Title: Glycos_transf_1 domain-containing protein (PADG_08386) in Paracoccidioides brasiliensis [C1GLZ5]

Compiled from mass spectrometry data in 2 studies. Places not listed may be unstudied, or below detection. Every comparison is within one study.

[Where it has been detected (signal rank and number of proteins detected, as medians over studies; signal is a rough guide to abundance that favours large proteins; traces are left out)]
cultured cells — rank 700 of 1800 (1 study)
yeast cells — rank 620 of 1200 (1 study)

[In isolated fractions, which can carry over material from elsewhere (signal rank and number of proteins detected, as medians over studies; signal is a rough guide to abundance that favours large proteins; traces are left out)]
cultured cells, extracellular vesicles — rank 170 of 660 (1 study)